== Proteome of human iPSCs two days into definitive endoderm differentiation (DMSO vehicle) (1 to 288 of 7513) ==

Human induced pluripotent stem cells were pushed toward definitive endoderm, the germ layer that gives rise to the gut lining, liver, pancreas and lungs. This step depends on WNT, NODAL/activin and JNK signalling. These cells received only the DMSO vehicle and were harvested on day 2 of the protocol.

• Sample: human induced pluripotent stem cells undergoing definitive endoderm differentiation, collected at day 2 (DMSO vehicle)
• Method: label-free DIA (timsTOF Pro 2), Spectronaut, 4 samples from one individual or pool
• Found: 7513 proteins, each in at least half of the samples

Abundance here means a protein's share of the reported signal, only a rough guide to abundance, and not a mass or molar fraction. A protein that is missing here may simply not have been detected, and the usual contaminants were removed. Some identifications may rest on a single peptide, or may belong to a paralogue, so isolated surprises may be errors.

rank	gene name	description	abundance (%)	detected in
1	H2AC11/H2AC12/H2AC14/…	Histone H2A type 1	2	4/4
2	ACTB	Actin, cytoplasmic 1	1.9	4/4
3	GAPDH	Glyceraldehyde-3-phosphate dehydrogenase	1.4	4/4
4	H2BC12/H2BC4	Histone H2B type 1-K	0.96	4/4
5	H4C1	Histone H4	0.95	4/4
6	HSP90AB1	Heat shock protein HSP 90-beta	0.91	4/4
7	TUBB4B	Tubulin beta-4B chain	0.9	4/4
8	HSPA1A/HSPA1B	Heat shock 70 kDa protein 1A	0.85	4/4
9	ENO1	Alpha-enolase	0.79	4/4
10	PFN1	Profilin-1	0.7	4/4
11	TUBB2B	Tubulin beta-2B chain	0.67	4/4
12	HSPA8	Heat shock cognate 71 kDa protein	0.66	4/4
13	EEF1A1	Elongation factor 1-alpha 1	0.6	4/4
14	TUBA1A	Tubulin alpha-1A chain	0.56	4/4
15	CFL1	Cofilin-1	0.54	4/4
16	H3C15	Histone H3.2	0.53	4/4
17	HSPD1	60 kDa heat shock protein, mitochondrial	0.46	4/4
18	HNRNPC	Heterogeneous nuclear ribonucleoproteins C1/C2	0.44	4/4
19	RPSA	Small ribosomal subunit protein uS2	0.42	4/4
20	LDHB	L-lactate dehydrogenase B chain	0.41	4/4
21	TUBB	Tubulin beta chain	0.4	4/4
22	HLA-A	HLA class I histocompatibility antigen, A alpha chain	0.39	4/4
23	HSPA5	Endoplasmic reticulum chaperone BiP	0.36	4/4
24	RAN	GTP-binding nuclear protein Ran	0.36	4/4
25	RPLP0	Large ribosomal subunit protein uL10	0.35	4/4
26	RPS27A	Ubiquitin-ribosomal protein eS31 fusion protein	0.35	4/4
27	HNRNPA2B1	Heterogeneous nuclear ribonucleoproteins A2/B1	0.33	4/4
28	ALDOA	Fructose-bisphosphate aldolase A	0.33	4/4
29	HSPA9	Stress-70 protein, mitochondrial	0.32	4/4
30	TPI1	Triosephosphate isomerase	0.31	4/4
31	TUBA4A	Tubulin alpha-4A chain	0.31	4/4
32	EIF4A1	Eukaryotic initiation factor 4A-I	0.31	4/4
33	PCBP1	Poly(rC)-binding protein 1	0.3	4/4
34	YWHAZ	14-3-3 protein zeta/delta	0.3	4/4
35	HNRNPU	Heterogeneous nuclear ribonucleoprotein U	0.29	4/4
36	RACK1	Small ribosomal subunit protein RACK1	0.29	4/4
37	RPS8	Small ribosomal subunit protein eS8	0.29	4/4
38	PDIA3	Protein disulfide-isomerase A3	0.29	4/4
39	RPS9	Small ribosomal subunit protein uS4	0.28	4/4
40	GSTP1	Glutathione S-transferase P	0.28	4/4
41	RPL4	Large ribosomal subunit protein uL4	0.27	4/4
42	EEF2	Elongation factor 2	0.27	4/4
43	NCL	Nucleolin	0.27	4/4
44	H1-5	Histone H1.5	0.26	4/4
45	RPL30	Large ribosomal subunit protein eL30	0.25	4/4
46	H1-2	Histone H1.2	0.25	4/4
47	HSPA2	Heat shock-related 70 kDa protein 2	0.25	4/4
48	SLC25A5	ADP/ATP translocase 2	0.25	4/4
49	RPL23A	Large ribosomal subunit protein uL23	0.24	4/4
50	CATSPER4	Cation channel sperm-associated protein 4	0.24	4/4
51	HNRNPK	Heterogeneous nuclear ribonucleoprotein K	0.24	4/4
52	RPS3	Small ribosomal subunit protein uS3	0.23	4/4
53	RPL18	Large ribosomal subunit protein eL18	0.22	4/4
54	TKT	Transketolase	0.22	4/4
55	RPL22	Large ribosomal subunit protein eL22	0.22	4/4
56	FLNA	Filamin-A	0.22	4/4
57	RPL11	Large ribosomal subunit protein uL5	0.22	4/4
58	LDHA	L-lactate dehydrogenase A chain	0.21	4/4
59	RPL13	Large ribosomal subunit protein eL13	0.21	4/4
60	RPS18	Small ribosomal subunit protein uS13	0.21	4/4
61	PRDX1	Peroxiredoxin-1	0.21	4/4
62	SERPINH1	Serpin H1	0.21	4/4
63	NME2	Nucleoside diphosphate kinase B	0.21	4/4
64	PPIA	Peptidyl-prolyl cis-trans isomerase A	0.2	4/4
65	RPL7	Large ribosomal subunit protein uL30	0.2	4/4
66	EEF1G	Elongation factor 1-gamma	0.2	4/4
67	HNRNPA1	Heterogeneous nuclear ribonucleoprotein A1	0.2	4/4
68	HNRNPD	Heterogeneous nuclear ribonucleoprotein D0	0.2	4/4
69	RPL14	Large ribosomal subunit protein eL14	0.2	4/4
70	HSP90B1	Endoplasmin	0.2	4/4
71	CKB	Creatine kinase B-type	0.2	4/4
72	ATP5F1A	ATP synthase F(1) complex subunit alpha, mitochondrial	0.19	4/4
73	PPIB	Peptidyl-prolyl cis-trans isomerase B	0.19	4/4
74	NRDC	Nardilysin	0.19	4/4
75	RPS2	Small ribosomal subunit protein uS5	0.19	4/4
76	ACTG1	Actin, cytoplasmic 2	0.19	4/4
77	PCBP2	Poly(rC)-binding protein 2	0.19	4/4
78	PKM	Pyruvate kinase PKM	0.19	4/4
79	LIN28A	Protein lin-28 homolog A	0.18	4/4
80	FSCN1	Fascin	0.18	4/4
81	HSPE1	10 kDa heat shock protein, mitochondrial	0.18	4/4
82	YWHAB	14-3-3 protein beta/alpha	0.18	4/4
83	ATP5F1B	ATP synthase F(1) complex subunit beta, mitochondrial	0.18	4/4
84	RPS16	Small ribosomal subunit protein uS9	0.17	4/4
85	SET	Protein SET	0.17	4/4
86	VCP	Transitional endoplasmic reticulum ATPase	0.17	4/4
87	TRIM28	Transcription intermediary factor 1-beta	0.17	4/4
88	RPL13A	Large ribosomal subunit protein uL13	0.17	4/4
89	PHGDH	D-3-phosphoglycerate dehydrogenase	0.16	4/4
90	DPYSL3	Dihydropyrimidinase-related protein 3	0.16	4/4
91	HSP90AA1	Heat shock protein HSP 90-alpha	0.16	4/4
92	RPS28	Small ribosomal subunit protein eS28	0.16	4/4
93	MDH2	Malate dehydrogenase, mitochondrial	0.15	4/4
94	HNRNPM	Heterogeneous nuclear ribonucleoprotein M	0.15	4/4
95	IGF2BP1	Insulin-like growth factor 2 mRNA-binding protein 1	0.15	4/4
96	PGD	6-phosphogluconate dehydrogenase, decarboxylating	0.15	4/4
97	EEF1B2	Elongation factor 1-beta	0.14	4/4
98	RPL23	Large ribosomal subunit protein uL14	0.14	4/4
99	SFPQ	Splicing factor, proline- and glutamine-rich	0.14	4/4
100	MDH1	Malate dehydrogenase, cytoplasmic	0.14	4/4
101	PEBP1	Phosphatidylethanolamine-binding protein 1	0.14	4/4
102	RPL12	Large ribosomal subunit protein uL11	0.14	4/4
103	RPS3A	Small ribosomal subunit protein eS1	0.14	4/4
104	RPL15	Large ribosomal subunit protein eL15	0.14	4/4
105	RPS5	Small ribosomal subunit protein uS7	0.14	4/4
106	PHB1	Prohibitin 1	0.14	4/4
107	RPL27	Large ribosomal subunit protein eL27	0.13	4/4
108	ERP29	Endoplasmic reticulum resident protein 29	0.13	4/4
109	PTMA	Prothymosin alpha	0.13	4/4
110	UGP2	UTP--glucose-1-phosphate uridylyltransferase	0.13	4/4
111	EEF1D	Elongation factor 1-delta	0.13	4/4
112	FASN	Fatty acid synthase	0.13	4/4
113	RPL17	Large ribosomal subunit protein uL22	0.13	4/4
114	MIF	Macrophage migration inhibitory factor	0.13	4/4
115	NPM1	Nucleophosmin	0.13	4/4
116	PAICS	Bifunctional phosphoribosylaminoimidazole carboxylase/phosphoribosylaminoimidazole succinocarboxamide synthetase	0.13	4/4
117	GDI2	Rab GDP dissociation inhibitor beta	0.13	4/4
118	RPS6	Small ribosomal subunit protein eS6	0.13	4/4
119	KRT18	Keratin, type I cytoskeletal 18	0.13	4/4
120	DPYSL5	Dihydropyrimidinase-related protein 5	0.13	4/4
121	CCT6A	T-complex protein 1 subunit zeta	0.12	4/4
122	PDIA6	Protein disulfide-isomerase A6	0.12	4/4
123	KRT8	Keratin, type II cytoskeletal 8	0.12	4/4
124	SLC3A2	Amino acid transporter heavy chain SLC3A2	0.12	4/4
125	RPS13	Small ribosomal subunit protein uS15	0.12	4/4
126	CALR	Calreticulin	0.12	4/4
127	RPL5	Large ribosomal subunit protein uL18	0.12	4/4
128	SRSF3	Serine/arginine-rich splicing factor 3	0.12	4/4
129	RPS4X	Small ribosomal subunit protein eS4, X isoform	0.12	4/4
130	RPL18A	Large ribosomal subunit protein eL20	0.12	4/4
131	H2BC26	Histone H2B type 3-B	0.12	4/4
132	XRCC6	X-ray repair cross-complementing protein 6	0.12	4/4
133	HNRNPH1	Heterogeneous nuclear ribonucleoprotein H	0.11	4/4
134	DDX39B	Spliceosome RNA helicase DDX39B	0.11	4/4
135	PARP1	Poly [ADP-ribose] polymerase 1	0.11	4/4
136	UBA1	Ubiquitin-like modifier-activating enzyme 1	0.11	4/4
137	UPF2	Regulator of nonsense transcripts 2	0.11	4/4
138	CLTC	Clathrin heavy chain 1	0.11	4/4
139	HNRNPL	Heterogeneous nuclear ribonucleoprotein L	0.11	4/4
140	CCT2	T-complex protein 1 subunit beta	0.11	4/4
141	RCC2	Protein RCC2	0.11	4/4
142	CCT3	T-complex protein 1 subunit gamma	0.11	4/4
143	DDX3X	ATP-dependent RNA helicase DDX3X	0.11	4/4
144	DDX17	Probable ATP-dependent RNA helicase DDX17	0.11	4/4
145	RAD54L2	Helicase ARIP4	0.11	4/4
146	DDX21	Nucleolar RNA helicase 2	0.11	4/4
147	SSRP1	FACT complex subunit SSRP1	0.11	4/4
148	PGK1	Phosphoglycerate kinase 1	0.11	4/4
149	STIP1	Stress-induced-phosphoprotein 1	0.1	4/4
150	NONO	Non-POU domain-containing octamer-binding protein	0.1	4/4
151	SYNCRIP	Heterogeneous nuclear ribonucleoprotein Q	0.1	4/4
152	CCT4	T-complex protein 1 subunit delta	0.1	4/4
153	RPL27A	Large ribosomal subunit protein uL15	0.1	4/4
154	DUT	Deoxyuridine 5'-triphosphate nucleotidohydrolase, mitochondrial	0.1	4/4
155	RPS25	Small ribosomal subunit protein eS25	0.1	4/4
156	HSPA4	Heat shock 70 kDa protein 4	0.1	4/4
157	GOT1	Aspartate aminotransferase, cytoplasmic	0.1	4/4
158	PRDX3	Thioredoxin-dependent peroxide reductase, mitochondrial	0.1	4/4
159	RPL31	Large ribosomal subunit protein eL31	0.099	4/4
160	PABPC1	Polyadenylate-binding protein 1	0.099	4/4
161	SEL1L	Protein sel-1 homolog 1	0.098	4/4
162	NAP1L1	Nucleosome assembly protein 1-like 1	0.098	4/4
163	RPS7	Small ribosomal subunit protein eS7	0.096	4/4
164	AHCY	Adenosylhomocysteinase	0.096	4/4
165	IDH1	Isocitrate dehydrogenase [NADP] cytoplasmic	0.096	4/4
166	PDXDC1	Pyridoxal-dependent decarboxylase domain-containing protein 1	0.095	4/4
167	FBL	rRNA 2'-O-methyltransferase fibrillarin	0.094	4/4
168	RPL21	Large ribosomal subunit protein eL21	0.093	4/4
169	PTGES3	Prostaglandin E synthase 3	0.09	4/4
170	EIF5A	Eukaryotic translation initiation factor 5A-1	0.088	4/4
171	ANXA5	Annexin A5	0.088	4/4
172	RBMX	RNA-binding motif protein, X chromosome	0.087	4/4
173	RPL10	Large ribosomal subunit protein uL16	0.087	4/4
174	PSAT1	Phosphoserine aminotransferase	0.087	4/4
175	TPM2	Tropomyosin beta chain	0.087	4/4
176	TARS1	Threonine--tRNA ligase 1, cytoplasmic	0.086	4/4
177	RPL8	Large ribosomal subunit protein uL2	0.086	4/4
178	BSG	Basigin	0.085	4/4
179	PHB2	Prohibitin-2	0.085	4/4
180	RPS11	Small ribosomal subunit protein uS17	0.085	4/4
181	HAS1	Hyaluronan synthase 1	0.084	4/4
182	RPS10	Small ribosomal subunit protein eS10	0.083	4/4
183	ARHGDIA	Rho GDP-dissociation inhibitor 1	0.083	4/4
184	MYL12B/MYL12A	Myosin regulatory light chain 12B	0.082	4/4
185	ACTN1	Alpha-actinin-1	0.082	4/4
186	LRBA	Lipopolysaccharide-responsive and beige-like anchor protein	0.082	4/4
187	RPL34	Large ribosomal subunit protein eL34	0.081	4/4
188	FUBP1	Far upstream element-binding protein 1	0.08	4/4
189	PCID2	PCI domain-containing protein 2	0.08	4/4
190	NASP	Nuclear autoantigenic sperm protein	0.08	4/4
191	CLIC1	Chloride intracellular channel protein 1	0.08	4/4
192	G3BP1	Ras GTPase-activating protein-binding protein 1	0.079	4/4
193	RPL35A	Large ribosomal subunit protein eL33	0.079	4/4
194	LRPPRC	Leucine-rich PPR motif-containing protein, mitochondrial	0.078	4/4
195	DDX50	ATP-dependent RNA helicase DDX50	0.077	4/4
196	RPS20	Small ribosomal subunit protein uS10	0.077	4/4
197	IGF2BP3	Insulin-like growth factor 2 mRNA-binding protein 3	0.077	4/4
198	RPS12	Small ribosomal subunit protein eS12	0.077	4/4
199	ETF1	Eukaryotic peptide chain release factor subunit 1	0.077	4/4
200	SLC25A3	Solute carrier family 25 member 3	0.076	4/4
201	PCNA	Proliferating cell nuclear antigen	0.076	4/4
202	SLC25A6	ADP/ATP translocase 3	0.076	4/4
203	NACA	Nascent polypeptide-associated complex subunit alpha, muscle-specific form	0.076	4/4
204	CNDP2	Cytosolic non-specific dipeptidase	0.075	4/4
205	YWHAG	14-3-3 protein gamma	0.075	4/4
206	CTDP1	RNA polymerase II subunit A C-terminal domain phosphatase	0.075	4/4
207	H1-3	Histone H1.3	0.075	4/4
208	ATP1A1	Sodium/potassium-transporting ATPase subunit alpha-1	0.074	4/4
209	SNRPN	Small nuclear ribonucleoprotein-associated protein N	0.074	4/4
210	ILF3	Interleukin enhancer-binding factor 3	0.074	4/4
211	RUVBL1	RuvB-like 1	0.074	4/4
212	RPS24	Small ribosomal subunit protein eS24	0.073	4/4
213	RPL7A	Large ribosomal subunit protein eL8	0.073	4/4
214	HMGB1	High mobility group protein B1	0.073	4/4
215	RPS19	Small ribosomal subunit protein eS19	0.073	4/4
216	YBX1	Y-box-binding protein 1	0.073	4/4
217	HNRNPA3	Heterogeneous nuclear ribonucleoprotein A3	0.073	4/4
218	MTHFD1	C-1-tetrahydrofolate synthase, cytoplasmic	0.073	4/4
219	FABP5	Fatty acid-binding protein 5	0.072	4/4
220	AGL	Glycogen debranching enzyme	0.072	4/4
221	EZR	Ezrin	0.072	4/4
222	VDAC1	Non-selective voltage-gated ion channel VDAC1	0.072	4/4
223	SNRPD3	Small nuclear ribonucleoprotein Sm D3	0.072	4/4
224	RPS15A	Small ribosomal subunit protein uS8	0.072	4/4
225	RPL26L1	Ribosomal protein uL24-like	0.072	4/4
226	H3-7	Histone H3-7	0.072	4/4
227	PRDX6	Peroxiredoxin-6	0.072	4/4
228	PRMT1	Protein arginine N-methyltransferase 1	0.071	4/4
229	TALDO1	Transaldolase	0.071	4/4
230	RPL10A	Large ribosomal subunit protein uL1	0.07	4/4
231	RPS17	Small ribosomal subunit protein eS17	0.069	4/4
232	DDX5	Probable ATP-dependent RNA helicase DDX5	0.069	4/4
233	NDUFS2	NADH dehydrogenase [ubiquinone] iron-sulfur protein 2, mitochondrial	0.069	4/4
234	RPL32	Large ribosomal subunit protein eL32	0.069	4/4
235	LMNB1	Lamin-B1	0.068	4/4
236	ADH5	Alcohol dehydrogenase class-3	0.068	4/4
237	RPS23	Small ribosomal subunit protein uS12	0.068	4/4
238	H1-1	Histone H1.1	0.068	4/4
239	ATIC	Bifunctional purine biosynthesis protein ATIC	0.067	4/4
240	CEP72	Centrosomal protein of 72 kDa	0.067	2/4
241	DDX6	Probable ATP-dependent RNA helicase DDX6	0.067	4/4
242	CS	Citrate synthase, mitochondrial	0.067	4/4
243	ILF2	Interleukin enhancer-binding factor 2	0.066	4/4
244	APRT	Adenine phosphoribosyltransferase	0.066	4/4
245	ARPC4	Actin-related protein 2/3 complex subunit 4	0.066	4/4
246	PDIA4	Protein disulfide-isomerase A4	0.065	4/4
247	GOT2	Aspartate aminotransferase, mitochondrial	0.065	4/4
248	CANX	Calnexin	0.065	4/4
249	VIM	Vimentin	0.065	4/4
250	PGAM1	Phosphoglycerate mutase 1	0.065	4/4
251	RPL6	Large ribosomal subunit protein eL6	0.065	4/4
252	HNRNPDL	Heterogeneous nuclear ribonucleoprotein D-like	0.064	4/4
253	MRPL16	Large ribosomal subunit protein uL16m	0.063	4/4
254	SLC25A4	ADP/ATP translocase 1	0.063	4/4
255	LRRC59	Leucine-rich repeat-containing protein 59	0.062	4/4
256	STMN1	Stathmin	0.062	4/4
257	SUMO2	Small ubiquitin-related modifier 2	0.062	4/4
258	EFTUD2	116 kDa U5 small nuclear ribonucleoprotein component	0.061	4/4
259	GARS1	Glycine--tRNA ligase	0.061	4/4
260	RPN1	Dolichyl-diphosphooligosaccharide--protein glycosyltransferase subunit 1	0.061	4/4
261	RPS14	Small ribosomal subunit protein uS11	0.061	4/4
262	RPL3	Large ribosomal subunit protein uL3	0.061	4/4
263	KPNA2	Importin subunit alpha-1	0.061	4/4
264	EIF4A3	Eukaryotic initiation factor 4A-III	0.06	4/4
265	VDAC2	Non-selective voltage-gated ion channel VDAC2	0.06	4/4
266	FLNB	Filamin-B	0.06	4/4
267	GPI	Glucose-6-phosphate isomerase	0.06	4/4
268	XRCC5	X-ray repair cross-complementing protein 5	0.06	4/4
269	DHX9	ATP-dependent RNA helicase A	0.06	4/4
270	MCM7	DNA replication licensing factor MCM7	0.059	4/4
271	MAT2A	S-adenosylmethionine synthase isoform type-2	0.059	4/4
272	RPS27L	Ribosomal protein eS27-like	0.059	4/4
273	TMPO	Lamina-associated polypeptide 2, isoforms beta/gamma	0.059	4/4
274	PABPN1	Polyadenylate-binding protein 2	0.058	4/4
275	TUFM	Elongation factor Tu, mitochondrial	0.058	4/4
276	CSE1L	Exportin-2	0.058	4/4
277	KHSRP	Far upstream element-binding protein 2	0.058	4/4
278	PRDX2	Peroxiredoxin-2	0.058	4/4
279	RAB7A	Ras-related protein Rab-7a	0.058	4/4
280	NOP2	28S rRNA (cytosine(4447)-C(5))-methyltransferase	0.057	4/4
281	ATP5MG	ATP synthase F(0) complex subunit g, mitochondrial	0.057	4/4
282	NPM3	Nucleoplasmin-3	0.057	4/4
283	HSPH1	Heat shock protein 105 kDa	0.057	4/4
284	RPLP2	Large ribosomal subunit protein P2	0.057	4/4
285	SNRPE	Small nuclear ribonucleoprotein E	0.057	4/4
286	CLPB	Mitochondrial disaggregase	0.057	4/4
287	VCL	Vinculin	0.057	4/4
288	CCT7	T-complex protein 1 subunit eta	0.057	4/4

The most abundant proteins are the usual core of a proliferating cell: histones, actin, tubulins, chaperones such as HSP90 and HSP70, and glycolytic enzymes such as GAPDH and enolase. HLA class I heavy chain also ranks high. The four replicates are repeat cultures derived from a single individual.